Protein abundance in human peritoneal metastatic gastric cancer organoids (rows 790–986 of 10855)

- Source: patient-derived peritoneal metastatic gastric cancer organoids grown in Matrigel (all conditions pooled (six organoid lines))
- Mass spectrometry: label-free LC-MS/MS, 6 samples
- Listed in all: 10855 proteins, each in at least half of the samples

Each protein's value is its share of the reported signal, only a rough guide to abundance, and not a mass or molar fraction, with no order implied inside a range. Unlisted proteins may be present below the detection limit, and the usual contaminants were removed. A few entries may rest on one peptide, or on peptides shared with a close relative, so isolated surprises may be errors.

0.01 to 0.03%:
- ACOT9
- ACSL3
- ACSL5
- ACTA1
- ADH5
- AFG3L2
- AHSA1
- AIMP1
- ALDH9A1
- ANXA7
- AP2A1
- APEX1
- ARCN1
- ARF5
- ARL1
- ATP1B3
- ATP5F1E
- ATP5MK
- BAIAP2L1
- BCLAF1
- BRIX1
- CAND1
- CAPN1
- CAPN2
- CAPZA2
- CBR3
- CCAR2
- CD44
- CD47
- CD55
- CD63
- CHCHD3
- CISD1
- CLTA
- CNP
- COMT
- CORO1B
- CORO1C
- COX6B1
- CPNE1
- CSNK2A1
- CTNND1
- CTSZ
- DDX1
- DHCR24
- DHX15
- DNAJA2
- DNM2
- DNPH1
- DPM1
- EIF2S2
- EIF3B
- EIF4E
- EIF4H
- ELAVL1
- EPB41L1
- EPPK1
- EPS8L2
- ERAP1
- ESD
- ETHE1
- F11R
- FABP5
- FAF2
- FKBP3
- GALE
- GARS1
- GCN1
- GFM1
- GLG1
- GLRX3
- GNAI3
- GNB1
- GOLM1
- GRPEL1
- GRSF1
- GSTM3
- HACD3
- HK2
- HKDC1
- HMOX2
- HPGD
- IPO5
- ISG15
- LETM1
- LYN
- LYPLA1
- MAGOHB
- MAL2
- MAPRE1
- MARS1
- MAT2A
- MCM3
- MCM5
- MCU
- MESD
- MOGS
- MRPL12
- MRPS16
- MT-ATP6
- MUC1
- MUC13
- NAMPT
- NAP1L4
- NCEH1
- NDUFA6
- NDUFV2
- NIBAN2
- NID2
- NIPSNAP2
- NOMO2
- NPM3
- NUDT21
- NUDT5
- NUP93
- OCIAD1
- OSTF1
- OTUB1
- PAFAH1B3
- PCYT1A
- PDHA1
- PGAM5
- PHF5A
- PLCH1
- PLIN2
- PLOD1
- PLSCR1
- PNPT1
- PNRC1
- PPA2
- PPP1CA
- PRMT1
- PSIP1
- PSMA2
- PSMA3
- PSMB1
- PSMB4
- PSMC2
- PSMD13
- PSMD3
- PUF60
- PYCR1
- PYCR2
- RAD23B
- RAD51
- RBM14
- RBM39
- RCC1L
- RPLP1
- RPS15
- RPS27
- RUVBL2
- SAFB
- SAMM50
- SAP18
- SAR1B
- SARNP
- SARS1
- SCCPDH
- SCO1
- SF3A3
- SLC1A5
- SLC25A11
- SLC25A13
- SNRNP200
- SNRNP40
- SNRPA1
- SOD2
- SORBS1
- SPARC
- STMN1
- STOML2
- STRAP
- SUCLA2
- SUMO1
- TANGO2
- TARS1
- TFG
- TM9SF4
- TMEM109
- TMEM33
- TMEM97
- TOMM70
- TPD52L2
- TPM1
- TPP1
- TUBB2A
- TXNDC12
- UGGT1
- USP7
- VAPB
- VASP
- VIRMA
- VPS26A
- VPS35
- VPS4B
- ZNF799